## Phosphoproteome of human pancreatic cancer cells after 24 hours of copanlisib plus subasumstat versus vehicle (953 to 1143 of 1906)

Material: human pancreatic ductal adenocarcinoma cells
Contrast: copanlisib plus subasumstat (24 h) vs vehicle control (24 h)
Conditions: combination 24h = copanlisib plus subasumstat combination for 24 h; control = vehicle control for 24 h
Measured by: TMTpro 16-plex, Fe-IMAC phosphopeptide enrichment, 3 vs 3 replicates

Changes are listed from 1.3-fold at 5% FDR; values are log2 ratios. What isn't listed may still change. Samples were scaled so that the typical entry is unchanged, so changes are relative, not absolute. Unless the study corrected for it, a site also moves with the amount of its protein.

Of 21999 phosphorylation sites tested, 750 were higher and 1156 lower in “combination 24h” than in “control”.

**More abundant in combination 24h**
Zinc finger and BTB domain-containing protein 21 (ZBTB21 T431) [Q9ULJ3]	+0.8, 3/3 agree
Heterogeneous nuclear ribonucleoprotein M (HNRNPM S468) [P52272]	+0.8, 3/3 agree
Calpastatin (CAST S71) [P20810]	+0.8, 3/3 agree
Stathmin-3 (STMN3 S68) [Q9NZ72]	+0.8, 3/3 agree
Insulin-like growth factor 2 mRNA-binding protein 3 (IGF2BP3 T249) [O00425]	+0.8, 3/3 agree
Zinc finger E-box-binding homeobox 1 (ZEB1 S313) [P37275]	+0.8, 3/3 agree
Nucleoprotein TPR (TPR S2155) [P12270]	+0.8, 3/3 agree
Aldehyde dehydrogenase family 3 member A2 (ALDH3A2 S293) [P51648]	+0.8, 3/3 agree
BCL2/adenovirus E1B 19 kDa protein-interacting protein 3-like (BNIP3L S62) [O60238]	+0.8, 3/3 agree
Integrator complex subunit 1 (INTS1 T83) [Q8N201]	+0.8, 3/3 agree
ADP/ATP translocase 3 (SLC25A6 T84) [P12236]	+0.8, 3/3 agree
Zinc finger homeobox protein 3 (ZFHX3 S3432) [Q15911]	+0.8, 3/3 agree
Sequestosome-1 (SQSTM1 S152) [Q13501]	+0.8, 3/3 agree
NAD-dependent protein deacylase sirtuin-6 (SIRT6 S326) [Q8N6T7]	+0.8, 3/3 agree
Histone-lysine N-methyltransferase SETD1A (SETD1A T916) [O15047]	+0.8, 3/3 agree
Pyruvate dehydrogenase E1 component subunit alpha, somatic form, mitochondrial (PDHA1 S293) [P08559]	+0.8, 3/3 agree
Stomatin-like protein 2, mitochondrial (STOML2 S29) [Q9UJZ1]	+0.8, 3/3 agree
Mitochondrial genome maintenance exonuclease 1 (MGME1 S343) [Q9BQP7]	+0.8, 3/3 agree
NAD(+) hydrolase SARM1 (SARM1 S572) [Q6SZW1]	+0.8, 3/3 agree
High mobility group nucleosome-binding domain-containing protein 3 (HMGN3 S6) [Q15651]	+0.8, 3/3 agree
SRA stem-loop-interacting RNA-binding protein, mitochondrial (SLIRP T101) [Q9GZT3]	+0.8, 3/3 agree
Solute carrier family 35 member F6 (SLC35F6 S354) [Q8N357]	+0.8, 3/3 agree
TP53-binding protein 1 (TP53BP1 S830) [Q12888]	+0.8, 3/3 agree
DnaJ homolog subfamily B member 6 (DNAJB6 S85) [O75190]	+0.8, 3/3 agree
HMG domain-containing protein 4 (HMGXB4 S480) [Q9UGU5]	+0.8, 3/3 agree
Glioma tumor suppressor candidate region gene 1 protein (GLTSCR1 S703) [A0A087WWH3]	+0.8, 3/3 agree
RNA polymerase-associated protein CTR9 homolog (CTR9 S1066) [Q6PD62]	+0.8, 3/3 agree
TP53-binding protein 1 (TP53BP1 S301) [Q12888]	+0.8, 3/3 agree
Nuclear envelope pore membrane protein POM 121 (POM121 S381) [Q96HA1]	+0.8, 3/3 agree
Transcription initiation factor TFIID subunit 9B (TAF9B S153) [Q9HBM6]	+0.8, 3/3 agree
Transient receptor potential cation channel subfamily M member 7 (TRPM7 S1504) [Q96QT4]	+0.8, 3/3 agree
Zinc finger protein 160 (ZNF160 S123) [Q9HCG1]	+0.8, 3/3 agree
TP53-binding protein 1 (TP53BP1 S831) [Q12888]	+0.8, 3/3 agree
Keratin, type I cytoskeletal 18 (KRT18 S60) [P05783]	+0.8, 3/3 agree
Serine/arginine repetitive matrix protein 2 (SRRM2 S270) [Q9UQ35]	+0.8, 3/3 agree
Mitochondrial fission regulator 1-like (MTFR1L S234) [Q9H019]	+0.8, 3/3 agree
Proline-rich protein 12 (PRR12 S865) [Q9ULL5]	+0.8, 3/3 agree
Rab GTPase-activating protein 1 (RABGAP1 S360) [Q9Y3P9]	+0.8, 3/3 agree
E3 ubiquitin-protein ligase HUWE1 (HUWE1 S3447) [Q7Z6Z7]	+0.8, 3/3 agree
BCL2/adenovirus E1B 19 kDa protein-interacting protein 3-like (BNIP3L S63) [O60238]	+0.8, 3/3 agree
Sequestosome-1 (SQSTM1 S272) [Q13501]	+0.8, 3/3 agree
Chromodomain-helicase-DNA-binding protein 4 (CHD4 T1549) [Q14839]	+0.8, 3/3 agree
Bromodomain and WD repeat-containing protein 1 (BRWD1 S2293) [Q9NSI6]	+0.8, 3/3 agree
Chromodomain-helicase-DNA-binding protein 2 (CHD2 S132) [O14647]	+0.8, 3/3 agree
BCL2/adenovirus E1B 19 kDa protein-interacting protein 3-like (BNIP3L S65) [O60238]	+0.8, 3/3 agree
RNA cytosine C(5)-methyltransferase NSUN2 (NSUN2 S593) [Q08J23]	+0.8, 3/3 agree
Ras-specific guanine nucleotide-releasing factor RalGPS2 (RALGPS2 T361) [Q86X27]	+0.8, 3/3 agree
Zinc finger and BTB domain-containing protein 38 (ZBTB38 S297) [Q8NAP3]	+0.8, 3/3 agree
Outer dense fiber protein 2 (ODF2 S106 and/or S109 and/or T110) [Q5BJF6]	+0.8, 3/3 agree
DNA-dependent protein kinase catalytic subunit (PRKDC S893) [P78527]	+0.8, 3/3 agree
TBC domain-containing protein kinase-like protein (TBCK S890) [Q8TEA7]	+0.8, 3/3 agree
Small ribosomal subunit protein eS4, X isoform (RPS4X S223) [P62701]	+0.8, 3/3 agree
EH domain-containing protein 2 (EHD2 S438) [Q9NZN4]	+0.8, 3/3 agree
cAMP-responsive element modulator (CREM S129) [Q03060]	+0.8, 3/3 agree
Eukaryotic translation initiation factor 4 gamma 3 (EIF4G3 S1218) [O43432]	+0.8, 3/3 agree
Serine/threonine-protein kinase VRK3 (VRK3 S83) [Q8IV63]	+0.8, 3/3 agree
Apoptotic chromatin condensation inducer in the nucleus (ACIN1 T976) [Q9UKV3]	+0.8, 3/3 agree
Transient receptor potential cation channel subfamily M member 7 (TRPM7 S1463) [Q96QT4]	+0.8, 3/3 agree
Bcl-2-associated transcription factor 1 (BCLAF1 S262) [Q9NYF8]	+0.8, 3/3 agree
Lysine-specific demethylase 2B (KDM2B S57) [Q8NHM5]	+0.8, 3/3 agree
Zinc finger CCHC domain-containing protein 8 (ZCCHC8 T492) [Q6NZY4]	+0.8, 3/3 agree
Serrate RNA effector molecule homolog (SRRT S540) [Q9BXP5]	+0.8, 3/3 agree
Serine incorporator 1 (SERINC1 T352) [Q9NRX5]	+0.8, 3/3 agree
Enhancer of mRNA-decapping protein 4 (EDC4 S1380) [Q6P2E9]	+0.8, 3/3 agree
Heterochromatin protein 1-binding protein 3 (HP1BP3 S441) [Q5SSJ5]	+0.8, 3/3 agree
Armadillo repeat-containing X-linked protein 3 (ARMCX3 S61) [Q9UH62]	+0.8, 3/3 agree
Symplekin (SYMPK S1259) [Q92797]	+0.8, 3/3 agree
Heterochromatin protein 1-binding protein 3 (HP1BP3 S442) [Q5SSJ5]	+0.8, 3/3 agree
SH2B adapter protein 3 (SH2B3 S150) [Q9UQQ2]	+0.8, 3/3 agree
Small ribosomal subunit protein eS8 (RPS8 T130) [P62241]	+0.8, 3/3 agree
Chromodomain-helicase-DNA-binding protein 2 (CHD2 S134) [O14647]	+0.8, 3/3 agree
Heterochromatin protein 1-binding protein 3 (HP1BP3 S446) [Q5SSJ5]	+0.8, 3/3 agree
Helicase SRCAP (SRCAP S1882) [Q6ZRS2]	+0.8, 3/3 agree
Nucleoporin NUP35 (NUP35 S259) [Q8NFH5]	+0.7, 3/3 agree
Nucleosome-remodeling factor subunit BPTF (BPTF S742) [Q12830]	+0.7, 3/3 agree
Craniofacial development protein 1 (CFDP1 S143) [Q9UEE9]	+0.7, 3/3 agree
Calpastatin (CAST S364) [P20810]	+0.7, 3/3 agree
Vesicle-associated membrane protein 4 (VAMP4 S30) [O75379]	+0.7, 3/3 agree
V-type immunoglobulin domain-containing suppressor of T-cell activation (VSIR S235) [Q9H7M9]	+0.7, 3/3 agree
Nucleosome-remodeling factor subunit BPTF (BPTF T739) [Q12830]	+0.7, 3/3 agree
Zinc finger CCCH domain-containing protein 13 (ZC3H13 T237) [Q5T200]	+0.7, 3/3 agree
tRNA methyltransferase 10 homolog C (TRMT10C S72) [Q7L0Y3]	+0.7, 3/3 agree
Splicing factor 3B subunit 1 (SF3B1 S190) [O75533]	+0.7, 3/3 agree
Ceramide transfer protein (CERT1 S126) [Q9Y5P4]	+0.7, 3/3 agree
THO complex subunit 5 (THOC5 S28) [Q13769]	+0.7, 3/3 agree
Reticulophagy regulator 3 (RETREG3 T307) [Q86VR2]	+0.7, 3/3 agree
THO complex subunit 3 (THOC3 S273) [Q96J01]	+0.7, 3/3 agree
E3 ubiquitin-protein ligase Topors (TOPORS S570) [Q9NS56]	+0.7, 3/3 agree
Atlastin-3 (ATL3 S535) [Q6DD88]	+0.7, 3/3 agree
Nucleoprotein TPR (TPR S379) [P12270]	+0.7, 3/3 agree
Centrosomal protein of 164 kDa (CEP164 S359) [Q9UPV0]	+0.7, 3/3 agree
DNA replication licensing factor MCM6 (MCM6 S762) [Q14566]	+0.7, 3/3 agree
Chromodomain-helicase-DNA-binding protein 4 (CHD4 T703) [Q14839]	+0.7, 3/3 agree
Probable E3 ubiquitin-protein ligase IRF2BPL (IRF2BPL S337) [Q9H1B7]	+0.7, 3/3 agree
Nuclear factor 1 C-type (NFIC S279) [P08651]	+0.7, 3/3 agree

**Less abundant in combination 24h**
G protein-regulated inducer of neurite outgrowth 1 (GPRIN1 S116) [Q7Z2K8]	-1.0, 3/3 agree
Cell division cycle protein 20 homolog (CDC20 T70) [Q12834]	-1.0, 3/3 agree
Protein SON (SON S354) [P18583]	-1.0, 3/3 agree
DNA replication licensing factor MCM2 (MCM2 S26) [P49736]	-1.0, 3/3 agree
DNA excision repair protein ERCC-6-like (ERCC6L S995) [Q2NKX8]	-1.0, 3/3 agree
FMR1-interacting protein NUFIP2 (NUFIP2 S376) [Q7Z417]	-1.0, 3/3 agree
Neuroblast differentiation-associated protein AHNAK (AHNAK Y715) [Q09666]	-1.0, 3/3 agree
Myocardin-related transcription factor B (MRTFB S66) [Q9ULH7]	-1.0, 2/2 agree
Mitogen-activated protein kinase kinase kinase kinase 4 (MAP4K4 S855) [O95819]	-1.0, 2/2 agree
Coiled-coil domain-containing protein 71 (CCDC71 S208) [Q8IV32]	-1.0, 3/3 agree
High mobility group nucleosome-binding domain-containing protein 4 (HMGN4 S80) [O00479]	-1.0, 3/3 agree
ATPase family AAA domain-containing protein 2 (ATAD2 S88) [Q6PL18]	-1.0, 3/3 agree
Cyclic GMP-AMP synthase (CGAS T68) [Q8N884]	-1.0, 3/3 agree
Pre-mRNA-splicing factor CWC25 homolog (CWC25 S170) [Q9NXE8]	-1.0, 3/3 agree
Mitotic checkpoint serine/threonine-protein kinase BUB1 (BUB1 S596) [O43683]	-1.0, 3/3 agree
OTU domain-containing protein 3 (OTUD3 S326) [Q5T2D3]	-1.0, 3/3 agree
Zinc finger protein ubi-d4 (DPF2 T176) [Q92785]	-1.0, 3/3 agree
Cytoplasmic 60S subunit biogenesis factor ZNF622 (ZNF622 S143) [Q969S3]	-1.0, 3/3 agree
Telomere-associated protein RIF1 (RIF1 S2339) [Q5UIP0]	-1.0, 3/3 agree
Proliferation marker protein Ki-67 (MKI67 S575) [P46013]	-1.0, 3/3 agree
Protein FAM208B (FAM208B S2063) [A0A2R8YH03]	-1.0, 3/3 agree
Proliferation marker protein Ki-67 (MKI67 S1291) [P46013]	-1.0, 3/3 agree
Protein PRRC2A (PRRC2A S1670) [P48634]	-1.0, 3/3 agree
Retinoic acid-induced protein 1 (RAI1 S1352) [Q7Z5J4]	-1.0, 3/3 agree
Proliferation marker protein Ki-67 (MKI67 T1991) [P46013]	-1.0, 3/3 agree
Protein odd-skipped-related 1 (OSR1 S157) [Q8TAX0]	-1.0, 3/3 agree
LIM domain and actin-binding protein 1 (LIMA1 S609) [Q9UHB6]	-1.0, 3/3 agree
SWI/SNF-related matrix-associated actin-dependent regulator of chromatin subfamily A member 5 (SMARCA5 S116) [O60264]	-1.0, 3/3 agree
Myelin protein zero-like protein 1 (MPZL1 S210) [O95297]	-1.0, 3/3 agree
MAX gene-associated protein (MGA S1208) [Q8IWI9]	-1.0, 3/3 agree
Rho GTPase-activating protein 11A (ARHGAP11A S787) [Q6P4F7]	-1.0, 3/3 agree
Trinucleotide repeat-containing gene 6A protein (TNRC6A S739) [Q8NDV7]	-1.0, 3/3 agree
Neuroblast differentiation-associated protein AHNAK (AHNAK S3054) [Q09666]	-1.0, 3/3 agree
Myb-related protein B (MYBL2 T505) [P10244]	-1.0, 3/3 agree
Nucleoprotein TPR (TPR T1677) [P12270]	-1.0, 3/3 agree
Thyroid receptor-interacting protein 11 (TRIP11 S486) [Q15643]	-1.0, 3/3 agree
Proliferation marker protein Ki-67 (MKI67 T2406) [P46013]	-1.0, 3/3 agree
Kinesin-like protein KIF18B (KIF18B S633) [Q86Y91]	-1.0, 3/3 agree
Bloom syndrome protein (BLM S282) [P54132]	-1.0, 3/3 agree
Anillin (ANLN S182) [Q9NQW6]	-1.0, 3/3 agree
Proliferation marker protein Ki-67 (MKI67 T2085) [P46013]	-1.0, 3/3 agree
Adenomatous polyposis coli protein (APC S2270) [P25054]	-1.0, 3/3 agree
Mis18-binding protein 1 (MIS18BP1 S1104) [Q6P0N0]	-1.0, 3/3 agree
DNA polymerase alpha subunit B (POLA2 T130) [Q14181]	-1.0, 3/3 agree
Epidermal growth factor receptor substrate 15-like 1 (EPS15L1 T612) [Q9UBC2]	-1.0, 3/3 agree
Nuclear speckle splicing regulatory protein 1 (NSRP1 T275) [Q9H0G5]	-1.0, 3/3 agree
Mediator of DNA damage checkpoint protein 1 (MDC1 T1406) [Q14676]	-1.0, 3/3 agree
Origin recognition complex subunit 1 (ORC1 T375) [Q13415]	-1.0, 3/3 agree
Protein AHNAK2 (AHNAK2 T228) [Q8IVF2]	-1.0, 3/3 agree
Rho guanine nucleotide exchange factor 12 (ARHGEF12 S1288) [Q9NZN5]	-1.0, 3/3 agree
Neuroblast differentiation-associated protein AHNAK (AHNAK Y836) [Q09666]	-1.0, 3/3 agree
Uncharacterized bromodomain-containing protein 10 (BRD10 S630) [Q5HYC2]	-1.0, 3/3 agree
Centromere protein F (CENPF S1674) [P49454]	-1.0, 3/3 agree
ATP-binding cassette sub-family D member 3 (ABCD3 S40) [P28288]	-1.0, 3/3 agree
Ubiquitin recognition factor in ER-associated degradation protein 1 (UFD1 S247) [Q92890]	-1.0, 3/3 agree
Ankyrin repeat and KH domain-containing protein 1 (ANKHD1 S1679) [Q8IWZ3]	-1.0, 3/3 agree
Cytospin-B (SPECC1 T311) [Q5M775]	-1.0, 3/3 agree
Chloride channel CLIC-like protein 1 (CLCC1 S438) [Q96S66]	-1.0, 2/2 agree
Pinin (PNN S450) [Q9H307]	-1.0, 3/3 agree
GRAM domain-containing protein 2B (GRAMD2B S242) [Q96HH9]	-1.0, 3/3 agree
Serine/threonine-protein kinase haspin (HASPIN S220) [Q8TF76]	-1.0, 3/3 agree
E3 ubiquitin-protein ligase TRIP12 (TRIP12 S1067) [A0A6Q8PHK0]	-1.0, 3/3 agree
CASP8-associated protein 2 (CASP8AP2 S1161) [Q9UKL3]	-1.0, 3/3 agree
Cyclin-dependent kinase 1 (CDK1 Y15) [P06493]	-1.0, 3/3 agree
Bloom syndrome protein (BLM S328) [P54132]	-1.0, 3/3 agree
Coiled-coil domain-containing protein 86 (CCDC86 S128) [Q9H6F5]	-1.0, 3/3 agree
Liprin-alpha-1 (PPFIA1 S708) [Q13136]	-1.0, 3/3 agree
G protein-regulated inducer of neurite outgrowth 1 (GPRIN1 S714) [Q7Z2K8]	-1.0, 3/3 agree
Male-specific lethal 1 homolog (MSL1 T396) [Q68DK7]	-1.0, 3/3 agree
Nucleolin (NCL T76) [P19338]	-1.0, 3/3 agree
Nucleolar protein 58 (NOP58 T482) [Q9Y2X3]	-1.0, 3/3 agree
Nibrin (NBN S738) [O60934]	-1.0, 3/3 agree
Non-structural maintenance of chromosomes element 1 homolog (NSMCE1 S251) [Q8WV22]	-1.0, 2/2 agree
Microtubule-associated protein (MAP4 S696) [P27816]	-1.0, 3/3 agree
Histone-lysine N-methyltransferase NSD2 (NSD2 T114) [O96028]	-1.0, 3/3 agree
DNA polymerase alpha subunit B (POLA2 T127) [Q14181]	-1.0, 3/3 agree
Cell division cycle-associated protein 2 (CDCA2 S291) [Q69YH5]	-1.0, 3/3 agree
Zinc finger protein 814 (ZNF814 S87) [B7Z6K7]	-1.0, 3/3 agree
Palmitoyltransferase ZDHHC5 (ZDHHC5 S593) [Q9C0B5]	-1.0, 3/3 agree
Telomere-associated protein RIF1 (RIF1 S2172) [Q5UIP0]	-1.0, 3/3 agree
WASH complex subunit 2A (WASHC2A S498) [Q641Q2]	-1.0, 3/3 agree
Heterogeneous nuclear ribonucleoprotein U (HNRNPU S4) [Q00839]	-1.0, 3/3 agree
Treacle protein (TCOF1 S906) [Q13428]	-1.0, 3/3 agree
F-box/WD repeat-containing protein 11 (FBXW11 S65) [Q9UKB1]	-1.0, 3/3 agree
Chromatin assembly factor 1 subunit A (CHAF1A T722) [Q13111]	-1.0, 3/3 agree
SMC5-SMC6 complex localization factor protein 2 (SLF2 S68) [Q8IX21]	-1.0, 3/3 agree
Small kinetochore-associated protein (KNSTRN S171) [Q9Y448]	-1.0, 3/3 agree
Bromodomain adjacent to zinc finger domain protein 1A (BAZ1A S702) [Q9NRL2]	-1.0, 3/3 agree
Centromere protein C (CENPC S73) [Q03188]	-1.0, 3/3 agree
Kinesin-like protein KIF20B (KIF20B S1658) [Q96Q89]	-1.0, 3/3 agree
Treacle protein (TCOF1 T249) [Q13428]	-1.0, 3/3 agree
28S rRNA (cytosine(4447)-C(5))-methyltransferase (NOP2 S807) [P46087]	-1.0, 3/3 agree
[F-actin]-monooxygenase MICAL3 (MICAL3 S649) [Q7RTP6]	-1.0, 3/3 agree
Mitochondrial fission regulator 2 (MTFR2 S291) [Q6P444]	-1.0, 3/3 agree
Mdm2-binding protein (MTBP S639) [Q96DY7]	-1.0, 3/3 agree
BCL-6 corepressor (BCOR S1410) [Q6W2J9]	-1.0, 3/3 agree